Title: Arabidopsis thaliana NSP4 – Thiohydroximate-O-sulfate sulfur/sulfate-lyase (nitrile-forming) NSP4

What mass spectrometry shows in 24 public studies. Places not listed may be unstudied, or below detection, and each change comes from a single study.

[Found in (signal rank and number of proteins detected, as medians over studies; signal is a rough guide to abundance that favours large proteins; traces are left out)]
- whole plant	rank 100 of 5100 (2 studies, 65 to 140)
- root	rank 500 of 4800 (7 studies, 10 to 2100)
- seedling (Arabidopsis thaliana with Actinacidiphila cocklensis)	rank 460 of 2400 (1 study)
- seedling (Arabidopsis thaliana with Actinacidiphila bryophytorum)	rank 480 of 2400 (1 study)
- seedling	rank 1300 of 4000 (13 studies, middle half 800 to 2600)
- shoot	rank 1600 of 5300 (2 studies, 970 to 2200)

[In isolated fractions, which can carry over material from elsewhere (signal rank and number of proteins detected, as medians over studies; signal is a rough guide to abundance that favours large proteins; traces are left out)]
- hypocotyl, cytosol	rank 170 of 2900 (1 study)

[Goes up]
- chromatin-enriched fraction of 5-day-old etiolated Arabidopsis thaliana Col-0 seedling shoots | jasmonic acid vs control medium | quantified only in WT JA (n=2)
- chromatin-enriched fraction of 5-day-old etiolated Arabidopsis thaliana al6 mutant seedling shoots | jasmonic acid vs control medium | quantified only in al6 JA (n=3)
- seedlings of Arabidopsis thaliana Col-0 | 150 mM NaCl for 2 days vs untreated, in Col-0 | 1.6× (n=3)
- whole Arabidopsis thaliana plants | var1-1 mutant vs wild type, under cold stress at 12 °C | 1.9× (n=3)
- Arabidopsis thaliana plants | nitrogen starvation vs control with nitrogen, in atg5 knockout | 1.5× (n=4)
- Arabidopsis thaliana plants | carbon starvation vs control with carbon, in atg7 knockout | 1.7× (n=4)

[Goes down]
- roots of 14-day-old Arabidopsis thaliana seedlings grown on MS Gelzan plates | proUBQ10::sfGFP-MfnG (OMY-producing) vs wild type | 1.9× (n=3)
- Arabidopsis thaliana Col-0 plants | carbon starvation vs control with carbon | 2× (n=4)

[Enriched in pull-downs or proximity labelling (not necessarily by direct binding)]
- pull-downs from leaves of four-week-old Arabidopsis thaliana plants 24 h after inoculation with Pseudomonas syringae pv. maculicola ES4326 | K48-linked tetraubiquitin pull-down vs monoubiquitin | 5.7× (n=3)
- pull-downs from leaves of four-week-old Arabidopsis thaliana plants 24 h after inoculation with Pseudomonas syringae pv. maculicola ES4326 | M1-linked tetraubiquitin pull-down vs monoubiquitin | 7.3× (n=3)